**SPTAN1 (Spectrin alpha, non-erythrocytic 1) in Equus caballus**

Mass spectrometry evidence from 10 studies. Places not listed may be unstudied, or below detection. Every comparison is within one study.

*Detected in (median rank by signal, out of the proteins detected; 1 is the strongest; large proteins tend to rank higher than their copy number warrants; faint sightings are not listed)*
right ventricle	#56 of 4600 (1 study)
myofibroblasts	#77 of 3200 (1 study)
dental pulp	#50 of 880 (1 study)
superficial digital flexor tendon	#220 of 4600 (1 study)
deep digital flexor tendon	#220 of 3900 (1 study)
right atrium	#240 of 3900 (2 studies, 42 to 430)
common digital extensor tendon	#240 of 3800 (1 study)
left ventricle	#330 of 3600 (2 studies, 79 to 580)
left atrium	#350 of 3100 (3 studies, 48 to 450)
yolk sac fluid	#170 of 660 (1 study)
endometrium	#510 of 2000 (1 study)
articular cartilage	#1500 of 3000 (1 study)

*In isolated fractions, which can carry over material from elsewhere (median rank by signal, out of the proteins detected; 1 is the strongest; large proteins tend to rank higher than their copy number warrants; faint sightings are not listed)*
superficial digital flexor tendon, interfascicular matrix	#18 of 370 (1 study)
endometrial mesenchymal stem cells, culture medium	#45 of 230 (1 study)